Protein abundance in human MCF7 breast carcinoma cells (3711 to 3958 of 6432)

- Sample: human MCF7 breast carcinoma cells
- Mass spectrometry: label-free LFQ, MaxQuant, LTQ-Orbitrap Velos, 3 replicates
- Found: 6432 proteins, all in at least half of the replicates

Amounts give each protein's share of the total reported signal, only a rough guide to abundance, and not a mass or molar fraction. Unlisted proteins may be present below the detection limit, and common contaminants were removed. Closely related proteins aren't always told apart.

3711. Protein PALS1 (PALS1)	31 ppm
3712. Protein mono-ADP-ribosyltransferase PARP14 (PARP14)	31 ppm
3713. Fas apoptotic inhibitory molecule 1 (FAIM)	31 ppm
3714. Very long chain fatty acid elongase 5 (ELOVL5)	31 ppm
3715. DNA ligase 4 (LIG4)	31 ppm
3716. Tetraspanin-13 (TSPAN13)	31 ppm
3717. MAP/microtubule affinity-regulating kinase 3 (MARK3)	31 ppm
3718. NAD-dependent protein deacylase sirtuin-5, mitochondrial (SIRT5)	31 ppm
3719. Neudesin (NENF)	31 ppm
3720. Ubiquitin carboxyl-terminal hydrolase 3 (USP3)	31 ppm
3721. Protein MCM10 homolog (MCM10)	30 ppm, found in 2 of 3
3722. HIG1 domain family member 2A, mitochondrial (HIGD2A)	30 ppm, found in 2 of 3
3723. Chromosome alignment-maintaining phosphoprotein 1 (CHAMP1)	30 ppm
3724. Elongator complex protein 3 (ELP3)	30 ppm
3725. NADH dehydrogenase [ubiquinone] flavoprotein 2, mitochondrial (NDUFV2)	30 ppm
3726. Dynein light chain Tctex-type 1 (DYNLT1)	30 ppm, found in 2 of 3
3727. VIP36-like protein (LMAN2L)	30 ppm
3728. Cms1 ribosomal small subunit homolog (C3orf26)	30 ppm
3729. Rab5 GDP/GTP exchange factor (RABGEF1)	30 ppm
3730. E3 ubiquitin-protein ligase RAD18 (RAD18)	30 ppm
3731. Small ribosomal subunit protein uS12m (MRPS12)	30 ppm
3732. Mannose-P-dolichol utilization defect 1 protein (MPDU1)	30 ppm
3733. Ras-related protein Rab-27A (RAB27A)	30 ppm
3734. 5-taurinomethyluridine-[tRNA] synthase subunit GTPB3, mitochondrial (GTPBP3)	30 ppm, found in 2 of 3
3735. Valine--tRNA ligase, mitochondrial (VARS2)	30 ppm
3736. pre-mRNA 3' end processing protein WDR33 (WDR33)	30 ppm
3737. Guanine nucleotide-binding protein subunit beta-like protein 1 (GNB1L)	30 ppm
3738. Small ribosomal subunit protein mS33 (MRPS33)	30 ppm
3739. Ubiquitin-related modifier 1 (URM1)	30 ppm
3740. BLOC-2 complex member HPS3 (HPS3)	30 ppm
3741. Lysophospholipase D GDPD3 (GDPD3)	30 ppm
3742. Beta-2-syntrophin (SNTB2)	30 ppm
3743. SH3 domain-containing kinase-binding protein 1 (SH3KBP1)	30 ppm
3744. Histone-lysine N-methyltransferase EZH2 (EZH2)	30 ppm
3745. Putative GTP-binding protein 6 (GTPBP6)	30 ppm
3746. Desmoglein-2 (DSG2)	30 ppm
3747. Glutathione peroxidase 1 (GPX1)	30 ppm
3748. Chromodomain-helicase-DNA-binding protein 2 (CHD2)	30 ppm
3749. Zinc finger CCCH domain-containing protein 4 (ZC3H4)	30 ppm
3750. Glutathione-specific gamma-glutamylcyclotransferase 2 (CHAC2)	30 ppm
3751. DNA polymerase epsilon subunit 3 (POLE3)	30 ppm
3752. Ubiquitin carboxyl-terminal hydrolase 28 (USP28)	30 ppm
3753. 52 kDa repressor of the inhibitor of the protein kinase (THAP12)	30 ppm
3754. Importin subunit alpha-7 (KPNA6)	30 ppm
3755. Transcriptional repressor p66-alpha (GATAD2A)	30 ppm
3756. tRNA wybutosine-synthesizing protein 5 (TYW5)	30 ppm
3757. AP-4 complex subunit epsilon-1 (AP4E1)	30 ppm
3758. Beta-mannosidase (MANBA)	30 ppm
3759. Unconventional myosin-Ie (MYO1E)	30 ppm
3760. Ribosome biogenesis protein NSA2 homolog (NSA2)	30 ppm
3761. RNA-binding protein 45 (RBM45)	30 ppm
3762. Mitochondrial import inner membrane translocase subunit Tim21 (TIMM21)	30 ppm
3763. Ribonucleoside-diphosphate reductase subunit M2 B (RRM2B)	30 ppm
3764. Protein DPCD (DPCD)	30 ppm
3765. Rab proteins geranylgeranyltransferase component A 1 (CHM)	30 ppm
3766. HAUS augmin-like complex subunit 3 (HAUS3)	30 ppm
3767. Protein-lysine N-trimethyltransferase SMYD5 (SMYD5)	30 ppm
3768. Rho GTPase-activating protein 10 (ARHGAP10)	30 ppm, found in 2 of 3
3769. Receptor-type tyrosine-protein phosphatase kappa (PTPRK)	30 ppm
3770. Vam6/Vps39-like protein (VPS39)	29 ppm
3771. Heat shock-related 70 kDa protein 2 (HSPA2)	29 ppm
3772. Endoplasmic reticulum-Golgi intermediate compartment protein 3 (ERGIC3)	29 ppm
3773. Activating signal cointegrator 1 (TRIP4)	29 ppm
3774. Pre-mRNA-splicing factor SYF2 (SYF2)	29 ppm
3775. Myc box-dependent-interacting protein 1 (BIN1)	29 ppm
3776. DNA excision repair protein ERCC-1 (ERCC1)	29 ppm
3777. Mitogen-activated protein kinase kinase kinase kinase 5 (MAP4K5)	29 ppm
3778. Prostasin (PRSS8)	29 ppm
3779. FLYWCH family member 2 (FLYWCH2)	29 ppm
3780. Extracellular sulfatase Sulf-2 (SULF2)	29 ppm
3781. Large ribosomal subunit protein mL48 (MRPL48)	29 ppm
3782. TATA-binding protein-associated factor 2N (TAF15)	29 ppm
3783. Nucleolar protein 12 (NOL12)	29 ppm
3784. OCIA domain-containing protein 1 (OCIAD1)	29 ppm
3785. Gamma-tubulin complex component 3 (TUBGCP3)	29 ppm
3786. CTTNBP2 N-terminal-like protein (CTTNBP2NL)	29 ppm
3787. Epidermal growth factor receptor kinase substrate 8 (EPS8)	29 ppm
3788. Heme A synthase COX15 (COX15)	29 ppm
3789. TBC1 domain family member 4 (TBC1D4)	29 ppm
3790. Large ribosomal subunit protein uL2m (MRPL2)	29 ppm
3791. Actin, alpha cardiac muscle 1 (ACTC1/ACTA1)	29 ppm
3792. Putative uncharacterized protein RPL10 (RPL10)	29 ppm, found in 2 of 3
3793. Alpha-parvin (PARVA)	29 ppm
3794. Transcription factor 20 (TCF20)	29 ppm
3795. Transcriptional enhancer factor TEF-1 (TEAD1)	29 ppm
3796. 2-oxoglutarate and iron-dependent oxygenase domain-containing protein 3 (OGFOD3)	29 ppm
3797. Telomeric repeat-binding factor 2 (TERF2)	29 ppm
3798. ATP-dependent DNA helicase Q4 (RECQL4)	29 ppm
3799. Patatin-like phospholipase domain-containing protein 6 (PNPLA6)	29 ppm
3800. Dolichyl-diphosphooligosaccharide--protein glycosyltransferase subunit MAGT1 (MAGT1)	29 ppm
3801. Lysine-specific demethylase 5C (KDM5C)	29 ppm
3802. Programmed cell death protein 4 (PDCD4)	29 ppm
3803. Dedicator of cytokinesis protein 5 (DOCK5)	29 ppm
3804. Serine protease FAM111B (FAM111B)	29 ppm
3805. DNA-directed RNA polymerase I subunit RPA49 (POLR1E)	29 ppm
3806. Mitochondrial intermembrane space import and assembly protein 40 (CHCHD4)	29 ppm
3807. Bridge-like lipid transfer protein family member 2 (BLTP2)	29 ppm
3808. Signal transducer and activator of transcription 2 (STAT2)	29 ppm
3809. Serine/threonine-protein kinase Nek7 (NEK7)	29 ppm
3810. N-acetylglucosamine-6-sulfatase (GNS)	29 ppm
3811. E3 ubiquitin-protein ligase synoviolin (SYVN1)	29 ppm
3812. Ubiquinol-cytochrome c reductase complex assembly factor 1 (UQCC1)	29 ppm
3813. Cytoplasmic FMR1-interacting protein 2 (CYFIP2)	29 ppm
3814. SAFB-like transcription modulator (SLTM)	29 ppm
3815. Proteasome assembly chaperone 3 (PSMG3)	29 ppm
3816. Hamartin (TSC1)	29 ppm
3817. Non-structural maintenance of chromosomes element 3 homolog (NSMCE3)	29 ppm
3818. Ubiquitin-associated protein 2 (UBAP2)	28 ppm
3819. Autophagy-related protein 2 homolog A (ATG2A)	28 ppm
3820. Serine/threonine-protein phosphatase PP1-gamma catalytic subunit (PPP1CC)	28 ppm
3821. TNF receptor-associated factor 2 (TRAF2)	28 ppm
3822. Protein S100-P (S100P)	28 ppm
3823. NADH dehydrogenase (ubiquinone) complex I, assembly factor 6 (NDUFAF6)	28 ppm
3824. Protein EFR3 homolog A (EFR3A)	28 ppm
3825. Protein zyg-11 homolog B (ZYG11B)	28 ppm
3826. Protein LZIC (LZIC)	28 ppm
3827. Transforming acidic coiled-coil-containing protein 3 (TACC3)	28 ppm
3828. Nuclear envelope integral membrane protein 1 (NEMP1)	28 ppm
3829. Kinesin-like protein KIF20B (KIF20B)	28 ppm
3830. Bone marrow stromal antigen 2 (BST2)	28 ppm, found in 2 of 3
3831. Protein O-glucosyltransferase 1 (POGLUT1)	28 ppm
3832. Nucleolar protein 8 (NOL8)	28 ppm
3833. Iron-sulfur cluster assembly 1 homolog, mitochondrial (ISCA1)	28 ppm
3834. Chromodomain-helicase-DNA-binding protein 6 (CHD6)	28 ppm
3835. Ribosome biogenesis protein NOP53 (NOP53)	28 ppm
3836. Activating signal cointegrator 1 complex subunit 1 (ASCC1)	28 ppm
3837. Receptor expression-enhancing protein 3 (REEP3)	28 ppm
3838. Lys-63-specific deubiquitinase BRCC36 (BRCC3)	28 ppm
3839. Reticulophagy regulator 3 (RETREG3)	28 ppm, found in 2 of 3
3840. Prothymosin alpha (PTMA)	28 ppm
3841. FYVE and coiled-coil domain-containing protein 1 (FYCO1)	28 ppm
3842. E3 ubiquitin-protein ligase UHRF2 (UHRF2)	28 ppm
3843. Ubiquilin-4 (UBQLN4)	28 ppm
3844. Serum response factor-binding protein 1 (SRFBP1)	28 ppm
3845. Alpha-globin transcription factor CP2 (TFCP2)	28 ppm
3846. Coiled-coil domain-containing protein 90B, mitochondrial (CCDC90B)	28 ppm
3847. DNA-directed RNA polymerase II subunit RPB4 (POLR2D)	28 ppm, found in 2 of 3
3848. RAF proto-oncogene serine/threonine-protein kinase (RAF1)	28 ppm
3849. Dihydropyrimidinase-related protein 5 (DPYSL5)	28 ppm
3850. Mediator of RNA polymerase II transcription subunit 1 (MED1)	28 ppm
3851. DNA repair protein XRCC4 (XRCC4)	28 ppm
3852. MAX gene-associated protein (MGA)	28 ppm
3853. Ribonuclease H2 subunit B (RNASEH2B)	28 ppm
3854. Cysteine desulfurase (NFS1)	28 ppm
3855. Survival motor neuron protein (SMN1)	28 ppm
3856. ADP-ribosylation factor-like protein 6-interacting protein 4 (ARL6IP4)	28 ppm
3857. Vacuolar protein sorting-associated protein 51 homolog (VPS51)	28 ppm
3858. Receptor-type tyrosine-protein phosphatase S (PTPRS)	28 ppm
3859. Poly [ADP-ribose] polymerase 2 (PARP2)	28 ppm
3860. Very-long-chain (3R)-3-hydroxyacyl-CoA dehydratase 2 (HACD2)	28 ppm
3861. Afadin (AFDN)	28 ppm
3862. Protein MAL2 (MAL2)	28 ppm
3863. ER degradation-enhancing alpha-mannosidase-like protein 3 (EDEM3)	28 ppm
3864. AP-2 complex subunit alpha-2 (AP2A2)	28 ppm
3865. Histone-lysine N-methyltransferase 2D (KMT2D)	28 ppm
3866. ADP-ribosylation factor GTPase-activating protein 1 (ARFGAP1)	28 ppm
3867. E3 ubiquitin-protein ligase RNF14 (RNF14)	28 ppm
3868. NADH dehydrogenase [ubiquinone] 1 subunit C1, mitochondrial (NDUFC1)	28 ppm, found in 2 of 3
3869. RAB11-binding protein RELCH (RELCH)	28 ppm
3870. ATP-binding cassette sub-family C member 4 (ABCC4)	28 ppm
3871. Ras-related protein Rab-27B (RAB27B)	28 ppm
3872. MAP7 domain-containing protein 3 (MAP7D3)	28 ppm
3873. TSC22 domain family protein 2 (TSC22D2)	28 ppm
3874. FAD-dependent oxidoreductase domain-containing protein 1 (FOXRED1)	27 ppm
3875. E2F-associated phosphoprotein (EAPP)	27 ppm
3876. Beta-centractin (ACTR1B)	27 ppm
3877. TSC22 domain family protein 4 (TSC22D4)	27 ppm
3878. Son of sevenless homolog 1 (SOS1)	27 ppm
3879. Pre-mRNA-splicing factor SLU7 (SLU7)	27 ppm
3880. Menin (MEN1)	27 ppm
3881. FXYD domain-containing ion transport regulator 3 (FXYD3)	27 ppm, found in 2 of 3
3882. Dual specificity protein kinase CLK3 (CLK3)	27 ppm
3883. Cartilage-associated protein (CRTAP)	27 ppm
3884. Dual specificity protein phosphatase 23 (DUSP23)	27 ppm
3885. EH domain-binding protein 1-like protein 1 (EHBP1L1)	27 ppm
3886. 2-hydroxyacyl-CoA lyase 1 (HACL1)	27 ppm
3887. Ras-related protein Rab-5A (RAB5A)	27 ppm
3888. Phagosome assembly factor 1 (PHAF1)	27 ppm
3889. Ras-related protein Rab-7L1 (RAB29)	27 ppm
3890. Ubiquitin-like protein 7 (UBL7)	27 ppm
3891. RNA-binding protein 38 (RBM38)	27 ppm
3892. Guanine nucleotide exchange factor MSS4 (RABIF)	27 ppm
3893. Kinesin-like protein KIF20A (KIF20A)	27 ppm
3894. Cytosolic arginine sensor for mTORC1 subunit 2 (CASTOR2)	27 ppm
3895. ATP-dependent RNA helicase DDX55 (DDX55)	27 ppm
3896. rRNA-processing protein UTP23 homolog (UTP23)	27 ppm, found in 2 of 3
3897. Serine/threonine-protein kinase D2 (PRKD2)	27 ppm
3898. CCR4-NOT transcription complex subunit 4 (CNOT4)	27 ppm
3899. Phosphatidylinositol 4,5-bisphosphate 3-kinase catalytic subunit alpha isoform (PIK3CA)	27 ppm
3900. Inositol hexakisphosphate and diphosphoinositol-pentakisphosphate kinase 2 (PPIP5K2)	27 ppm
3901. DDB1- and CUL4-associated factor 8 (DCAF8)	27 ppm
3902. LEM domain-containing protein 2 (LEMD2)	27 ppm
3903. DNA-directed RNA polymerase III subunit RPC6 (POLR3F)	27 ppm
3904. Epithelial splicing regulatory protein 2 (ESRP2)	27 ppm
3905. Eukaryotic translation initiation factor 4E transporter (EIF4ENIF1)	27 ppm
3906. Ribosome biogenesis protein SLX9 homolog (SLX9)	27 ppm
3907. Peroxisomal bifunctional enzyme (EHHADH)	27 ppm
3908. Glucose-induced degradation protein 8 homolog (GID8)	27 ppm
3909. Vacuolar fusion protein MON1 homolog B (MON1B)	27 ppm
3910. PAN2-PAN3 deadenylation complex catalytic subunit PAN2 (PAN2)	27 ppm
3911. Alpha-internexin (INA)	27 ppm, found in 2 of 3
3912. Katanin p60 ATPase-containing subunit A1 (KATNA1)	27 ppm
3913. Serine/threonine-protein phosphatase 6 regulatory ankyrin repeat subunit A (ANKRD28)	27 ppm
3914. Phospholipase DDHD1 (DDHD1)	27 ppm
3915. AT-rich interactive domain-containing protein 4A (ARID4A)	27 ppm
3916. Pyridine nucleotide-disulfide oxidoreductase domain-containing protein 1 (PYROXD1)	27 ppm
3917. Serine/threonine-protein kinase LATS1 (LATS1)	27 ppm
3918. Pleckstrin homology domain-containing family G member 3 (PLEKHG3)	27 ppm
3919. Alpha-mannosidase 2C1 (MAN2C1)	27 ppm
3920. Pseudouridine-5'-phosphatase (PUDP)	27 ppm
3921. Spindlin-1 (SPIN1)	27 ppm
3922. Myocardin-related transcription factor B (MRTFB)	27 ppm
3923. Mitochondrial assembly of ribosomal large subunit protein 1 (MALSU1)	27 ppm
3924. Ganglioside-induced differentiation-associated protein 2 (GDAP2)	27 ppm
3925. 3-oxoacyl-[acyl-carrier-protein] synthase, mitochondrial (OXSM)	27 ppm
3926. Calcium-binding and coiled-coil domain-containing protein 2 (CALCOCO2)	27 ppm
3927. VPS35 endosomal protein-sorting factor-like (VPS35L)	27 ppm
3928. Guanosine-3',5'-bis(diphosphate) 3'-pyrophosphohydrolase MESH1 (HDDC3)	27 ppm
3929. DNA repair and recombination protein RAD54B (RAD54B)	27 ppm
3930. Mitochondrial thiamine pyrophosphate carrier (SLC25A19)	27 ppm
3931. Cytochrome c oxidase subunit 1 (MT-CO1)	27 ppm
3932. UDP-N-acetylglucosamine--dolichyl-phosphate N-acetylglucosaminephosphotransferase (DPAGT1)	26 ppm
3933. mRNA-decapping enzyme 1A (DCP1A)	26 ppm
3934. Tuberin (TSC2)	26 ppm
3935. SLIT-ROBO Rho GTPase-activating protein 2 (SRGAP2)	26 ppm
3936. Cytochrome b-245 chaperone 1 (CYBC1)	26 ppm
3937. RNA exonuclease 4 (REXO4)	26 ppm
3938. Esterase OVCA2 (OVCA2)	26 ppm
3939. Disintegrin and metalloproteinase domain-containing protein 15 (ADAM15)	26 ppm
3940. A-kinase anchor protein 10, mitochondrial (AKAP10)	26 ppm
3941. Coiled-coil domain-containing protein 86 (CCDC86)	26 ppm
3942. Tyrosine-protein kinase Yes (YES1)	26 ppm
3943. Thyroid transcription factor 1-associated protein 26 (CCDC59)	26 ppm
3944. GSK3B-interacting protein (GSKIP)	26 ppm, found in 2 of 3
3945. Folylpolyglutamate synthase, mitochondrial (FPGS)	26 ppm
3946. U6 snRNA-associated Sm-like protein LSm5 (LSM5)	26 ppm
3947. Protein DDI1 homolog 2 (DDI2)	26 ppm
3948. Protein phosphatase inhibitor 2 (PPP1R2/PPP1R2B)	26 ppm
3949. Golgi-associated PDZ and coiled-coil motif-containing protein (GOPC)	26 ppm
3950. Deoxycytidylate deaminase (DCTD)	26 ppm
3951. Pleckstrin homology-like domain family A member 2 (PHLDA2)	26 ppm
3952. Kinesin-like protein KIF3A (KIF3A)	26 ppm
3953. Merlin (NF2)	26 ppm
3954. NADH dehydrogenase [ubiquinone] iron-sulfur protein 6, mitochondrial (NDUFS6)	26 ppm
3955. Alpha-1,6-mannosylglycoprotein 6-beta-N-acetylglucosaminyltransferase A (MGAT5)	26 ppm
3956. RNA-binding protein 5 (RBM5)	26 ppm
3957. Zinc finger MYND domain-containing protein 11 (ZMYND11)	26 ppm
3958. Stromal interaction molecule 1 (STIM1)	26 ppm